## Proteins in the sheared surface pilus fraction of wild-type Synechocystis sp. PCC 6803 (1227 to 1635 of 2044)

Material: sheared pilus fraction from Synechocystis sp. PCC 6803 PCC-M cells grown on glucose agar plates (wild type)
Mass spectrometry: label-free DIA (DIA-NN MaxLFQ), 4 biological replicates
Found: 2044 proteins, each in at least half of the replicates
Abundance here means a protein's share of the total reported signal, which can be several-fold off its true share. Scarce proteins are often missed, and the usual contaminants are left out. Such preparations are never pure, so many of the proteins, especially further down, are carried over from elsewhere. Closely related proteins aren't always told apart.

| gene or accession | name | abundance (ppm) |
| --- | --- | --- |
| slr0852 | Slr0852 protein | 39 |
| argS | Arginine--tRNA ligase | 39 |
| chr1_126987 |  | 39 |
| slr2053 | Slr2053 protein | 39 |
| sll1434 |  | 39 |
| sll1906 | 44.5 kD bacteriochlorophyll synthase subunit | 38 |
| slr1139 | Thioredoxin-like protein slr1139 | 38 |
| sll0361 | Sll0361 protein | 38 |
| sll0071 | Sll0071 protein | 38 |
| slr0439 | Slr0439 protein | 38 |
| sll7063 | CRISPR type III-associated protein domain-containing protein | 38 |
| chr1_8011 |  | 38 |
| sll0096 | Sll0096 protein | 38 |
| sll0829 | Uncharacterized methyltransferase sll0829 | 38 |
| slr1149 | ABC transporter | 38 |
| slr0315 | Slr0315 protein | 38 |
| slr0361 | Uncharacterized RNA pseudouridine synthase slr0361 | 38 |
| sll1672 | Circadian input-output histidine kinase CikA | 38 |
| sll1696 | Sll1696 protein | 38 |
| gtr | Glucose transport protein | 38 |
| slr1073 | Slr1073 protein | 38 |
| slr0545 | Auxin-induced protein | 38 |
| sll1446 | Sll1446 protein | 37 |
| sll0325 | Sll0325 protein | 37 |
| slr0617 | Slr0617 protein | 37 |
| sll0596 | Sll0596 protein | 37 |
| slr7073 | Slr7073 protein | 37 |
| slr1721 | Slr1721 protein | 37 |
| sll1628 | Sll1628 protein | 37 |
| pyrB | Aspartate carbamoyltransferase catalytic subunit | 37 |
| sll0236 | Sll0236 protein | 37 |
| slr1693 | PatA subfamily | 37 |
| sll0410 | Putative esterase sll0410 | 37 |
| nnr | Bifunctional NAD(P)H-hydrate repair enzyme Nnr | 37 |
| slr0317 | Slr0317 protein | 37 |
| psb34 | Photosystem II assembly protein Psb34 | 37 |
| sll0396 | OmpR subfamily | 37 |
| hisS | Histidine--tRNA ligase | 37 |
| slr0982 |  | 37 |
| slr0878 | Slr0878 protein | 37 |
| slr1515 | Slr1515 protein | 37 |
| slr2047 | PhoH-like protein | 37 |
| sll0740 | Sll0740 protein | 37 |
| sll1854 |  | 36 |
| slr1628 | Slr1628 protein | 36 |
| slr0836 |  | 36 |
| sll1594 |  | 36 |
| slr0454 | Cation or drug efflux system protein | 36 |
| sll0827 | Sll0827 protein | 36 |
| slr0765 | Slr0765 protein | 36 |
| sll7044 | Sll7044 protein | 36 |
| slr0688 | Slr0688 protein | 36 |
| queA | S-adenosylmethionine:tRNA ribosyltransferase-isomerase | 36 |
| sll1769 | Thylakoid protein sll1769 | 36 |
| prfB | Peptide chain release factor 2 | 36 |
| slr0451 |  | 36 |
| spkD | Serine/threonine-protein kinase D | 36 |
| slr0467 |  | 36 |
| sll0640 | Uncharacterized transporter sll0640 | 35 |
| sepF | Cell division protein SepF | 35 |
| coaE | Dephospho-CoA kinase | 35 |
| slr1166 | Slr1166 protein | 35 |
| slr1435 |  | 35 |
| icfG | Protein IcfG | 35 |
| hisH | Imidazole glycerol phosphate synthase subunit HisH | 35 |
| slr0345 | Slr0345 protein | 35 |
| slr0941 | Slr0941 protein | 35 |
| nrdR | Transcriptional repressor NrdR | 35 |
| sll1289 | Sll1289 protein | 35 |
| slr1298 | Uncharacterized protein slr1298 | 35 |
| sll1064 | Sll1064 protein | 34 |
| slr1024 | Slr1024 protein | 34 |
| slr0267 | Ribosome biogenesis GTPase A | 34 |
| prmA | Ribosomal protein L11 methyltransferase | 34 |
| slr1072 |  | 34 |
| sll0862 | Sll0862 protein | 34 |
| sll1895 | Uncharacterized protein sll1895 | 34 |
| sll1138 | Sll1138 protein | 34 |
| slr0913 | Slr0913 protein | 34 |
| sll0069 | Sll0069 protein | 34 |
| slr1869 | Slr1869 protein | 34 |
| slr0865 | Slr0865 protein | 34 |
| chr1_236975 |  | 34 |
| sll0237 | Sll0237 protein | 34 |
| chr1_97004 |  | 34 |
| slr0935 | Slr0935 protein | 34 |
| slr7061 | CRISPR-associated protein TM1812 | 34 |
| minE | Putative cell division topological specificity factor | 34 |
| slr1467 | Precorrin isomerase | 34 |
| sll8007 | DUF5615 domain-containing protein | 33 |
| slr0967 | Slr0967 protein | 33 |
| ubiX | Flavin prenyltransferase UbiX | 33 |
| pyrD | Dihydroorotate dehydrogenase (quinone) | 33 |
| sll1290 | Uncharacterized ribonuclease sll1290 | 33 |
| slr1856 | Anti-sigma factor antagonist | 33 |
| slr5119 | Slr5119 protein | 33 |
| ispE | 4-diphosphocytidyl-2-C-methyl-D-erythritol kinase | 33 |
| slr1916 | Esterase | 33 |
| sll1473 | Sll1473 protein | 33 |
| slr0872 | Slr0872 protein | 33 |
| slr1717 | Uncharacterized protein slr1717 | 33 |
| sll0813 |  | 32 |
| slr1503 | Slr1503 protein | 32 |
| slr1828 |  | 32 |
| purU | Formyltetrahydrofolate deformylase | 32 |
| slr2074 |  | 32 |
| sll1200 | Sll1200 protein | 32 |
| slr0985 |  | 32 |
| sll7086 | Uncharacterized protein | 32 |
| trpD | Anthranilate phosphoribosyltransferase | 32 |
| slr1664 | Slr1664 protein | 32 |
| slr6016 | Slr6016 protein | 32 |
| slr0697 | Slr0697 protein | 32 |
| slr0086 | Slr0086 protein | 32 |
| ssr2857 | Ssr2857 protein | 32 |
| slr1877 |  | 32 |
| nhaS2 | Na(+)/H(+) antiporter NhaS2 | 32 |
| sll0216 | Sll0216 protein | 32 |
| fabH | Beta-ketoacyl-[acyl-carrier-protein] synthase III | 32 |
| sll0842 |  | 32 |
| fmt | Methionyl-tRNA formyltransferase | 32 |
| sll1871 | Circadian input-output histidine kinase CikA | 32 |
| murG | UDP-N-acetylglucosamine--N-acetylmuramyl-(pentapeptide) pyrophosphoryl-undecaprenol N-acetylglucosamine transferase | 31 |
| moeA | Molybdopterin molybdenumtransferase | 31 |
| sll0447 | Sll0447 protein | 31 |
| sll1369 | Sll1369 protein | 31 |
| slr0376 | Slr0376 protein | 31 |
| slr0242 |  | 31 |
| mscL | Large-conductance mechanosensitive channel | 31 |
| slr0882 | Slr0882 protein | 31 |
| slr1870 | Slr1870 protein | 31 |
| ssl0788 | Ssl0788 protein | 31 |
| slr0984 |  | 31 |
| sll1378 | Sll1378 protein | 31 |
| slr1653 |  | 31 |
| rsmH | Ribosomal RNA small subunit methyltransferase H | 31 |
| slr1951 | Slr1951 protein | 31 |
| slr2125 | Slr2125 protein | 31 |
| minC | Probable septum site-determining protein MinC | 31 |
| sll1054 | Sll1054 protein | 31 |
| slr1398 | Slr1398 protein | 31 |
| slr1413 | Slr1413 protein | 31 |
| slr2041 |  | 31 |
| sll1608 | Sll1608 protein | 31 |
| slr0209 | Slr0209 protein | 31 |
| sll0855 | Sll0855 protein | 31 |
| sll0042 |  | 31 |
| slr0386 | Slr0386 protein | 31 |
| slr1576 | Slr1576 protein | 30 |
| thrB | Homoserine kinase | 30 |
| slr1200 |  | 30 |
| ssr1528 | Ssr1528 protein | 30 |
| secE | Protein translocase subunit SecE | 30 |
| slr1895 | Slr1895 protein | 30 |
| chr1_107368 |  | 30 |
| slr1537 | Slr1537 protein | 30 |
| slr1573 | Purine nucleoside phosphorylase slr1573 | 30 |
| slr1901 | ABC transporter | 30 |
| gmk | Guanylate kinase | 30 |
| sll1107 | Sll1107 protein | 30 |
| hisF | Imidazole glycerol phosphate synthase subunit HisF | 30 |
| nrtB | Nitrate import permease protein NrtB | 30 |
| sll1166 | Sll1166 protein | 30 |
| sll0994 | Sll0994 protein | 30 |
| slr0969 |  | 30 |
| sll1531 | Sll1531 protein | 29 |
| sll0306 |  | 29 |
| sll1538 |  | 29 |
| slr0060 | Slr0060 protein | 29 |
| slr1114 | Slr1114 protein | 29 |
| kdpD | Putative sensor protein KdpD | 29 |
| slr1629 | Uncharacterized RNA pseudouridine synthase slr1629 | 29 |
| slr1056 | Slr1056 protein | 29 |
| sll1550 | Sll1550 protein | 29 |
| csd | Probable cysteine desulfurase | 29 |
| slr0615 | ABC transporter | 29 |
| slr0822 | Cation-transporting ATPase E1-E2 ATPase | 29 |
| slr1066 | Slr1066 protein | 29 |
| slr0089 |  | 29 |
| pyrF | Orotidine 5'-phosphate decarboxylase | 29 |
| slr0948 | Slr0948 protein | 29 |
| chr1_74930 |  | 29 |
| sll0350 | Sll0350 protein | 29 |
| sll1563 | Sll1563 protein | 29 |
| slr2013 | Slr2013 protein | 29 |
| slr0362 | Slr0362 protein | 28 |
| uvrA | UvrABC system protein A | 28 |
| slr1448 |  | 28 |
| slr1847 | Nucleoid-associated protein slr1847 | 28 |
| sll1950 | Sll1950 protein | 28 |
| sll1623 | ABC transporter | 28 |
| sll5079 | Sll5079 protein | 28 |
| sll1060 | UPF0182 protein sll1060 | 28 |
| fabD | Malonyl CoA-acyl carrier protein transacylase | 28 |
| slr0112 | Slr0112 protein | 28 |
| ssl5113 | Uncharacterized protein | 28 |
| ftsY | Signal recognition particle receptor FtsY | 28 |
| sll0703 | Sll0703 protein | 28 |
| sll0149 | Sll0149 protein | 28 |
| slr1196 | Slr1196 protein | 28 |
| slr0398 | Slr0398 protein | 28 |
| sll1272 | Sll1272 protein | 28 |
| slr6015 | Slr6015 protein | 28 |
| slr1415 | Slr1415 protein | 27 |
| slr0818 | Slr0818 protein | 27 |
| sll0183 | Sll0183 protein | 27 |
| mutS | DNA mismatch repair protein MutS | 27 |
| slr1547 | Slr1547 protein | 27 |
| sll0312 | OppB in a binding protein-dependent transport system | 27 |
| sll0641 | Sll0641 protein | 27 |
| sll1612 |  | 27 |
| ribBA | Riboflavin biosynthesis protein RibBA | 27 |
| hisI | Histidine biosynthesis bifunctional protein HisIE | 27 |
| sll1534 | Sll1534 protein | 27 |
| slr0233 | Thioredoxin-like protein slr0233 | 27 |
| chr1_114476 |  | 27 |
| slr1597 | Slr1597 protein | 27 |
| sll0860 | Sll0860 protein | 27 |
| sll0981 | Sll0981 protein | 27 |
| chr1_155520 |  | 27 |
| sll1374 | Uncharacterized symporter sll1374 | 27 |
| sll0766 | UPF0758 protein sll0766 | 27 |
| slr0862 |  | 27 |
| sll1020 | Sll1020 protein | 27 |
| slr1971 | Slr1971 protein | 27 |
| slr0503 | Ycf66-like protein | 27 |
| slr0702 | Slr0702 protein | 27 |
| sll1687 | Sll1687 protein | 27 |
| sll1424 | Sll1424 protein | 27 |
| nrdA | Ribonucleoside-diphosphate reductase subunit alpha | 27 |
| slr1694 | Activator of photopigment and puc expression | 27 |
| sll0943 | Sll0943 protein | 27 |
| polA | DNA polymerase I | 26 |
| sll1017 | Putative ammonium transporter sll1017 | 26 |
| sll1495 | Sll1495 protein | 26 |
| hslO | 33 kDa chaperonin | 26 |
| sll0036 | Uncharacterized protein sll0036 | 26 |
| slr1033 | Slr1033 protein | 26 |
| slr0748 | Slr0748 protein | 26 |
| ydiU | Protein nucleotidyltransferase YdiU | 26 |
| slr1122 | Slr1122 protein | 26 |
| sll1900 |  | 26 |
| slr0065 | Slr0065 protein | 26 |
| spkF | Serine/threonine-protein kinase F | 26 |
| sll1292 | CheY subfamily | 26 |
| slr1837 | OmpR subfamily | 26 |
| slr6044 | Slr6044 protein | 26 |
| ccsA | Cytochrome c biogenesis protein CcsA | 26 |
| sll0318 | Sll0318 protein | 26 |
| slr0937 | Slr0937 protein | 26 |
| slr0953 | sucrose-phosphate phosphatase | 25 |
| slr1043 | Slr1043 protein | 25 |
| sll2003 | Sll2003 protein | 25 |
| slr0692 |  | 25 |
| slr2099 | histidine kinase | 25 |
| fumC | Fumarate hydratase class II | 25 |
| slr1508 | Slr1508 protein | 25 |
| slr1039 | Slr1039 protein | 25 |
| truA | tRNA pseudouridine synthase A | 25 |
| slr0007 | Slr0007 protein | 25 |
| chr1_156719 |  | 25 |
| chlB | Light-independent protochlorophyllide reductase subunit B | 25 |
| slr5111 | Uncharacterized protein | 25 |
| slr2032 |  | 25 |
| dfrA | Putative dihydroflavonol 4-reductase | 25 |
| deoC | Deoxyribose-phosphate aldolase | 25 |
| cpcF | Phycocyanin alpha phycocyanobilin lyase CpcF | 25 |
| slr1661 | Slr1661 protein | 25 |
| prfC | Peptide chain release factor 3 | 25 |
| sll1135 | Sll1135 protein | 25 |
| slr1275 | Slr1275 protein | 25 |
| slr1851 | Uncharacterized protein slr1851 | 24 |
| sll0154 | Putative gluconeogenesis factor | 24 |
| slr0171 |  | 24 |
| chr1_199508 |  | 24 |
| sll1541 | Apocarotenoid-15,15'-oxygenase | 24 |
| sll0816 | Uncharacterized oxidoreductase sll0816 | 24 |
| sll1062 | Sll1062 protein | 24 |
| slr1077 | Slr1077 protein | 24 |
| sll6036 | ParA family chromosome partitioning protein | 24 |
| sll1349 |  | 24 |
| murC | UDP-N-acetylmuramate--L-alanine ligase | 24 |
| slr1194 | Slr1194 protein | 24 |
| ggtB | Osmoprotective compounds-binding protein GgtB | 24 |
| sll7065 | CRISPR type III-associated protein domain-containing protein | 24 |
| ccmO | Carboxysome assembly protein CcmO | 24 |
| sll0040 | Sll0040 protein | 24 |
| slr1762 | Slr1762 protein | 24 |
| chr1_205934 |  | 24 |
| sll0905 | Nucleoside triphosphate pyrophosphatase | 24 |
| slr1563 | Probable ketoamine kinase slr1563 | 24 |
| parC | DNA topoisomerase 4 subunit A | 24 |
| sll1524 | Sll1524 protein | 24 |
| slr0302 | Slr0302 protein | 24 |
| sll1253 | A-adding tRNA nucleotidyltransferase | 24 |
| slr0580 | Slr0580 protein | 24 |
| gloB | Hydroxyacylglutathione hydrolase | 24 |
| slr0245 | Uncharacterized protein slr0245 | 24 |
| slr7096 | Slr7096 protein | 24 |
| slr2059 | Ferredoxin | 23 |
| chr1_122863 |  | 23 |
| slr1125 |  | 23 |
| sll1372 | Sll1372 protein | 23 |
| sll0709 |  | 23 |
| slr0607 | Slr0607 protein | 23 |
| ribD | Riboflavin biosynthesis protein RibD | 23 |
| sll0066 | Sll0066 protein | 23 |
| tmk | Thymidylate kinase | 23 |
| slr1659 | Slr1659 protein | 23 |
| slr0468 | Slr0468 protein | 23 |
| sll1647 | Sll1647 protein | 23 |
| slr0207 | gluconokinase | 23 |
| slr1315 | Slr1315 protein | 23 |
| sll1831 |  | 23 |
| sll1233 | Sll1233 protein | 23 |
| slr0088 |  | 23 |
| slr2122 | Slr2122 protein | 23 |
| sll1151 | Sll1151 protein | 23 |
| ggtA | Osmoprotective compounds uptake ATP-binding protein GgtA | 23 |
| slr1799 | Slr1799 protein | 22 |
| ispD | 2-C-methyl-D-erythritol 4-phosphate cytidylyltransferase | 22 |
| sll6093 | ParA family chromosome partitioning protein | 22 |
| sll1557 |  | 22 |
| sll1399 | Sll1399 protein | 22 |
| slr1243 | Slr1243 protein | 22 |
| slr1564 |  | 22 |
| gcvP | Glycine dehydrogenase (decarboxylating) | 22 |
| slr1529 | Nitrogen assimilation regulatory protein | 22 |
| slr0658 | Slr0658 protein | 22 |
| slr1110 | Slr1110 protein | 22 |
| sll1848 | 1-acyl-sn-glycerol-3-phosphate acyltransferase | 22 |
| chr1_260970 |  | 22 |
| sll0625 | Sll0625 protein | 22 |
| sll0242 | Sll0242 protein | 22 |
| sll1662 |  | 22 |
| sll1132 | Sll1132 protein | 22 |
| sll6053 | Sll6053 protein | 22 |
| slr1819 | Uncharacterized protein slr1819 | 22 |
| slr1533 | Slr1533 protein | 22 |
| slr0619 | Slr0619 protein | 22 |
| sll1459 | Putative 5'-nucleotidase alr3139 | 22 |
| sll0509 | Ap-4-A phosphorylase II | 22 |
| ssr3341 | Ssr3341 protein | 22 |
| ccmN | Carboxysome assembly protein CcmN | 22 |
| slr0031 | Slr0031 protein | 22 |
| era | GTPase Era | 22 |
| sll1041 | ABC transporter | 21 |
| sll1937 |  | 21 |
| slr0740 | Slr0740 protein | 21 |
| sll1004 | Sll1004 protein | 21 |
| sll0828 | Putative amidase | 21 |
| slr6013 | Slr6013 protein | 21 |
| slr1318 |  | 21 |
| slr0680 | Slr0680 protein | 21 |
| sll5059 | histidine kinase | 21 |
| slr1760 | Regulatory components of sensory transduction system | 21 |
| panC/cmk | Bifunctional pantoate ligase/cytidylate kinase | 21 |
| slr0329 |  | 21 |
| slr1552 | Slr1552 protein | 21 |
| slr8023 | Carboxylic ester hydrolase | 21 |
| gatC | Glutamyl-tRNA(Gln) amidotransferase subunit C | 21 |
| slr1468 | Tymocyte protein cThy28kD | 21 |
| slr0312 | NarL subfamily | 21 |
| ssl1377 |  | 21 |
| sll0752 | Sll0752 protein | 21 |
| sll1293 | Sll1293 protein | 21 |
| slr1991 |  | 21 |
| sll8001 | Sll8001 protein | 21 |
| rlmN | Probable dual-specificity RNA methyltransferase RlmN | 20 |
| sll1971 | Sll1971 protein | 20 |
| ureF | Urease accessory protein UreF | 20 |
| sll1884 | Sll1884 protein | 20 |
| sll1768 | OppB in a binding protein-dependent transport system | 20 |
| slr0323 |  | 20 |
| kaiA | Circadian clock oscillator protein KaiA | 20 |
| slr5058 | Slr5058 protein | 20 |
| slr1927 | Slr1927 protein | 20 |
| sll1284 | Serine esterase | 20 |
| clpX | ATP-dependent Clp protease ATP-binding subunit ClpX | 20 |
| slr0402 | dITP/XTP pyrophosphatase | 20 |
| slr1818 | Slr1818 protein | 20 |
| obg | GTPase Obg | 20 |
| slr0867 | Slr0867 protein | 20 |
| slr0842 | Slr0842 protein | 20 |
| sll0505 |  | 20 |
| slr0613 | Slr0613 protein | 20 |
| slr0634 | Slr0634 protein | 20 |
| slr1821 | Putative zinc metalloprotease slr1821 | 20 |
| slr1428 | Slr1428 protein | 19 |
| sll1870 | ABC transporter | 19 |
| sll1142 | Sll1142 protein | 19 |
| slr0021 | Putative protease slr0021 | 19 |
| sll1879 | Ycf55-like protein | 19 |
| sll0938 | Aspartate transaminase | 19 |
| slr1395 | Slr1395 protein | 19 |
| ssr2406 | Ssr2406 protein | 19 |
| slr6014 | Slr6014 protein | 19 |
| rpaA | DNA-binding dual master transcriptional regulator RpaA | 19 |
| chr1_252633 |  | 19 |
| slr1249 |  | 19 |
| slr0889 | Uncharacterized protein slr0889 | 19 |
| slr1109 |  | 19 |
| slr0918 | Methionine aminopeptidase A | 19 |
| gcvH | Glycine cleavage system H protein | 19 |
| sll0426 | Sll0426 protein | 19 |
| slr5118 | Slr5118 protein | 19 |
| chr1_16254 |  | 19 |
| chr1_5234 |  | 19 |
| sll0477 | Putative biopolymer transport protein ExbB-like 1 | 19 |